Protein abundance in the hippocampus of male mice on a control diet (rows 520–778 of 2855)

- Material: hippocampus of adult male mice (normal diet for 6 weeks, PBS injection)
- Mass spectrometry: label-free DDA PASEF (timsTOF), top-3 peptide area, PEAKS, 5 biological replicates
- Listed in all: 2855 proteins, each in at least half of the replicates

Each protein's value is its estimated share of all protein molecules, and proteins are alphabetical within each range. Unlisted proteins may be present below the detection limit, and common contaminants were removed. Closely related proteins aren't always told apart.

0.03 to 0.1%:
symbol,description
Aars1,"Alanine--tRNA ligase, cytoplasmic"
Ak5,Adenylate kinase isoenzyme 5
Alcam,CD166 antigen
Aqp4,Aquaporin-4
Atp1b3,Sodium/potassium-transporting ATPase subunit beta-3
Atp6ap2,Renin receptor
Bsg,Basigin
Cbr1,Carbonyl reductase [NADPH] 1
Cd47,Leukocyte surface antigen CD47
Clta,Clathrin light chain A
Cops2,COP9 signalosome complex subunit 2
Coro2b,Coronin-2B
Cspg5,Chondroitin sulfate proteoglycan 5
Ctbp1,C-terminal-binding protein 1
Dclk1,Serine/threonine-protein kinase DCLK1
Dctn1,Dynactin subunit 1
Dctn2,Dynactin subunit 2
Dhrs1,Dehydrogenase/reductase SDR family member 1
Dhx9,ATP-dependent RNA helicase A
Dpysl4,Dihydropyrimidinase-related protein 4
Echs1,"Enoyl-CoA hydratase, mitochondrial"
Eif4a2,Eukaryotic initiation factor 4A-II
Esd,S-formylglutathione hydrolase
Etfb,Electron transfer flavoprotein subunit beta
Fasn,Fatty acid synthase
Gad2,Glutamate decarboxylase 2
Gnas,Guanine nucleotide-binding protein G(s) subunit alpha isoforms XLas
Gpc4,Glypican-4
Gpd1l,Glycerol-3-phosphate dehydrogenase 1-like protein
Gstk1,Glutathione S-transferase kappa 1
Hnrnpa1,Heterogeneous nuclear ribonucleoprotein A1
Hnrnpc,Heterogeneous nuclear ribonucleoproteins C1/C2
Hnrnpl,Heterogeneous nuclear ribonucleoprotein L
Hpcal4,Hippocalcin-like protein 4
Kpnb1,Importin subunit beta-1
Lancl2,LanC-like protein 2
Lap3,Cytosol aminopeptidase
Mtco1,Cytochrome c oxidase subunit 1
Ncan,Neurocan core protein
Negr1,Neuronal growth regulator 1
Nlgn3,Neuroligin-3
Nudt3,Diphosphoinositol polyphosphate phosphohydrolase 1
Ociad1,OCIA domain-containing protein 1
Ola1,Obg-like ATPase 1
Pc,"Pyruvate carboxylase, mitochondrial"
Pfn2,Profilin-2
Pip4k2b,Phosphatidylinositol 5-phosphate 4-kinase type-2 beta
Plppr4,Phospholipid phosphatase-related protein type 4
Ppp2r2a,Serine/threonine-protein phosphatase 2A 55 kDa regulatory subunit B alpha isoform
Prrt2,Proline-rich transmembrane protein 2
Psat1,Phosphoserine aminotransferase
Psmb5,Proteasome subunit beta type-5
Rab12,Ras-related protein Rab-12
Rab1b,Ras-related protein Rab-1B
Rab5a,Ras-related protein Rab-5A
Rala,Ras-related protein Ral-A
Rap2b,Ras-related protein Rap-2b
Rpl7,Large ribosomal subunit protein uL30
Rpl7a,Large ribosomal subunit protein eL8
Rps11,Small ribosomal subunit protein uS17
Rps14,Small ribosomal subunit protein uS11
Rps2,Small ribosomal subunit protein uS5
Rps3,Small ribosomal subunit protein uS3
Rufy3,Protein RUFY3
Sbf1,Myotubularin-related protein 5
Scamp5,Secretory carrier-associated membrane protein 5
Scn2b,Sodium channel regulatory subunit beta-2
Slc6a17,Sodium-dependent neutral amino acid transporter SLC6A17
Taldo1,Transaldolase
Tomm22,Mitochondrial import receptor subunit TOM22 homolog
Tuba8,Tubulin alpha-8 chain
Ugp2,UTP--glucose-1-phosphate uridylyltransferase
Uqcrb,Cytochrome b-c1 complex subunit 7
Vamp1,Vesicle-associated membrane protein 1
Vapa,Vesicle-associated membrane protein-associated protein A
Wdr7,WD repeat-containing protein 7

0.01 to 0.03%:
gene,protein
Abi1,Abl interactor 1
Abi2,Abl interactor 2
Abr,Active breakpoint cluster region-related protein
Acsbg1,Long-chain-fatty-acid--CoA ligase ACSBG1
Adh5,Alcohol dehydrogenase class-3
Adss2,Adenylosuccinate synthetase isozyme 2
Agap2,"Arf-GAP with GTPase, ANK repeat and PH domain-containing protein 2"
Ahcy,Adenosylhomocysteinase
Akr1b1,Aldo-keto reductase family 1 member B1
Anp32a,Acidic leucine-rich nuclear phosphoprotein 32 family member A
Ap1b1,AP-1 complex subunit beta-1
Ap3d1,AP-3 complex subunit delta-1
Apoe,Apolipoprotein E
Apoo,MICOS complex subunit Mic26
Appl1,DCC-interacting protein 13-alpha
Arf4,ADP-ribosylation factor 4
Arf5,ADP-ribosylation factor 5
Asrgl1,Isoaspartyl peptidase/L-asparaginase
Atad3a,ATPase family AAA domain-containing protein 3A
Atp5f1d,"ATP synthase F(1) complex subunit delta, mitochondrial"
Auh,"Methylglutaconyl-CoA hydratase, mitochondrial"
Bcas1,Breast carcinoma-amplified sequence 1 homolog
Cacna2d1,Voltage-dependent calcium channel subunit alpha-2/delta-1
Cadm1,Cell adhesion molecule 1
Cadm4,Cell adhesion molecule 4
Camk1d,Calcium/calmodulin-dependent protein kinase type 1D
Camk2d,Calcium/calmodulin-dependent protein kinase type II subunit delta
Caskin1,Caskin-1
Cd9,CD9 antigen
Cd99l2,CD99 antigen-like protein 2
Cdh13,Cadherin-13
Cenpv,Centromere protein V
Chchd3,MICOS complex subunit Mic19
Clip2,CAP-Gly domain-containing linker protein 2
Copb1,Coatomer subunit beta
Cotl1,Coactosin-like protein
Cox5a,"Cytochrome c oxidase subunit 5A, mitochondrial"
Cox6a1,"Cytochrome c oxidase subunit 6A1, mitochondrial"
Csrp1,Cysteine and glycine-rich protein 1
Ctnna2,Catenin alpha-2
Ctnnb1,Catenin beta-1
Cul3,Cullin-3
Dbnl,Drebrin-like protein
Ddah1,"N(G),N(G)-dimethylarginine dimethylaminohydrolase 1"
Diras2,GTP-binding protein Di-Ras2
Dlg1,Disks large homolog 1
Dlgap1,Disks large-associated protein 1
Dnaja1,DnaJ homolog subfamily A member 1
Dnaja4,DnaJ homolog subfamily A member 4
Dnajc6,Auxilin
Dnm3,Dynamin-3
Dpysl5,Dihydropyrimidinase-related protein 5
Dync1i1,Cytoplasmic dynein 1 intermediate chain 1
Dync1li1,Cytoplasmic dynein 1 light intermediate chain 1
Dynll2,"Dynein light chain 2, cytoplasmic"
Ehd3,EH domain-containing protein 3
Epha4,Ephrin type-A receptor 4
Epn1,Epsin-1
Etfa,"Electron transfer flavoprotein subunit alpha, mitochondrial"
Exoc1,Exocyst complex component 1
G6pdx,Glucose-6-phosphate 1-dehydrogenase X
Gabrg2,Gamma-aminobutyric acid receptor subunit gamma-2
Gad1,Glutamate decarboxylase 1
Gk,Glycerol kinase
Gmpr,GMP reductase 1
Gnaz,Guanine nucleotide-binding protein G(z) subunit alpha
Gnb5,Guanine nucleotide-binding protein subunit beta-5
Gpd1,"Glycerol-3-phosphate dehydrogenase [NAD(+)], cytoplasmic"
Grin1,"Glutamate receptor ionotropic, NMDA 1"
Grin2b,"Glutamate receptor ionotropic, NMDA 2B"
Grk2,Beta-adrenergic receptor kinase 1
Gsk3a,Glycogen synthase kinase-3 alpha
Gsta4,Glutathione S-transferase A4
H1-4,Histone H1.4
Hdhd2,Haloacid dehalogenase-like hydrolase domain-containing protein 2
Hint1,Adenosine 5'-monophosphoramidase HINT1
Hnrnpul2,Heterogeneous nuclear ribonucleoprotein U-like protein 2
Hprt1,Hypoxanthine-guanine phosphoribosyltransferase
Hsph1,Heat shock protein 105 kDa
Icam5,Intercellular adhesion molecule 5
Idh1,Isocitrate dehydrogenase [NADP] cytoplasmic
Idh2,"Isocitrate dehydrogenase [NADP], mitochondrial"
Ilf3,Interleukin enhancer-binding factor 3
Impa1,Inositol monophosphatase 1
Ivd,"Isovaleryl-CoA dehydrogenase, mitochondrial"
Kctd12,BTB/POZ domain-containing protein KCTD12
Kiaa1671,Uncharacterized protein KIAA1671
Lancl1,Glutathione S-transferase LANCL1
Letm1,Mitochondrial proton/calcium exchanger protein
Lta4h,Leukotriene A-4 hydrolase
Maoa,Amine oxidase [flavin-containing] A
Map2k4,Dual specificity mitogen-activated protein kinase kinase 4
Mapre3,Microtubule-associated protein RP/EB family member 3
Marcks,Myristoylated alanine-rich C-kinase substrate
Mcu,"Calcium uniporter protein, mitochondrial"
Mgst3,"Glutathione S-transferase 3, mitochondrial"
Myadm,Myeloid-associated differentiation marker
Myh9,Myosin-9
Myl6,Myosin light polypeptide 6
Naxe,NAD(P)H-hydrate epimerase
Ncam2,Neural cell adhesion molecule 2
Nckipsd,NCK-interacting protein with SH3 domain
Ndufa13,NADH dehydrogenase [ubiquinone] 1 alpha subcomplex subunit 13
Ndufa5,NADH dehydrogenase [ubiquinone] 1 alpha subcomplex subunit 5
Ndufa7,NADH dehydrogenase [ubiquinone] 1 alpha subcomplex subunit 7
Ndufb3,NADH dehydrogenase [ubiquinone] 1 beta subcomplex subunit 3
Ndufb5,"NADH dehydrogenase [ubiquinone] 1 beta subcomplex subunit 5, mitochondrial"
Ndufb7,NADH dehydrogenase [ubiquinone] 1 beta subcomplex subunit 7
Ndufs5,NADH dehydrogenase [ubiquinone] iron-sulfur protein 5
Opa1,"Dynamin-like GTPase OPA1, mitochondrial"
P4hb,Protein disulfide-isomerase
Pabpc1,Polyadenylate-binding protein 1
Pak1,Serine/threonine-protein kinase PAK 1
Pcbp1,Poly(rC)-binding protein 1
Pcbp2,Poly(rC)-binding protein 2
Pccb,"Propionyl-CoA carboxylase beta chain, mitochondrial"
Pdcd6ip,Programmed cell death 6-interacting protein
Pde2a,"cGMP-dependent 3',5'-cyclic phosphodiesterase"
Pgm2l1,"Glucose 1,6-bisphosphate synthase"
Pi4ka,Phosphatidylinositol 4-kinase alpha
Plec,Plectin
Ppfia3,Liprin-alpha-3
Ppp1cb,Serine/threonine-protein phosphatase PP1-beta catalytic subunit
Prdx3,"Thioredoxin-dependent peroxide reductase, mitochondrial"
Prdx5,"Peroxiredoxin-5, mitochondrial"
Prkar2a,cAMP-dependent protein kinase type II-alpha regulatory subunit
Prkca,Protein kinase C alpha type
Prps1,Ribose-phosphate pyrophosphokinase 1
Psip1,PC4 and SFRS1-interacting protein
Psma4,Proteasome subunit alpha type-4
Psma5,Proteasome subunit alpha type-5
Psma6,Proteasome subunit alpha type-6
Psma7,Proteasome subunit alpha type-7
Psmb4,Proteasome subunit beta type-4
Psmc2,26S proteasome regulatory subunit 7
Psmd2,26S proteasome non-ATPase regulatory subunit 2
Ptpa,Serine/threonine-protein phosphatase 2A activator
Pygm,"Glycogen phosphorylase, muscle form"
Rab18,Ras-related protein Rab-18
Rab6a,Ras-related protein Rab-6A
Rab6b,Ras-related protein Rab-6B
Robo2,Roundabout homolog 2
Rpl13,Large ribosomal subunit protein eL13
Rpl13a,Large ribosomal subunit protein uL13
Rpl14,Large ribosomal subunit protein eL14
Rpl17,Large ribosomal subunit protein uL22
Rpl19,Large ribosomal subunit protein eL19
Rpl24,Large ribosomal subunit protein eL24
Rpl3,Large ribosomal subunit protein uL3
Rpl38,Large ribosomal subunit protein eL38
Rpl9,Large ribosomal subunit protein uL6
Rps13,Small ribosomal subunit protein uS15
Rps15a,Small ribosomal subunit protein uS8
Rps16,Small ribosomal subunit protein uS9
Rps19,Small ribosomal subunit protein eS19
Rps5,Small ribosomal subunit protein uS7
Rps8,Small ribosomal subunit protein eS8
Sars1,"Serine--tRNA ligase, cytoplasmic"
Scrn1,Secernin-1
Septin2,Septin-2
Septin9,Septin-9
Sh3glb2,Endophilin-B2
Skp1,S-phase kinase-associated protein 1
Slc25a31,ADP/ATP translocase 4
Slc44a1,Choline transporter-like protein 1
Slc6a11,Sodium- and chloride-dependent GABA transporter 3
Strap,Serine-threonine kinase receptor-associated protein
Strn,Striatin
Syncrip,Heterogeneous nuclear ribonucleoprotein Q
Tf,Serotransferrin
Thop1,Thimet oligopeptidase
Tmem30a,Cell cycle control protein 50A
Tmod2,Tropomodulin-2
Tomm70,Mitochondrial import receptor subunit TOM70
Tra2b,Transformer-2 protein homolog beta
Trim2,Tripartite motif-containing protein 2
Ube2o,(E3-independent) E2 ubiquitin-conjugating enzyme UBE2O
Usp14,Ubiquitin carboxyl-terminal hydrolase 14
Vps26b,Vacuolar protein sorting-associated protein 26B
Wdr37,WD repeat-containing protein 37
Wipf3,WAS/WASL-interacting protein family member 3
Yars1,"Tyrosine--tRNA ligase, cytoplasmic"
Ybx1,Y-box-binding protein 1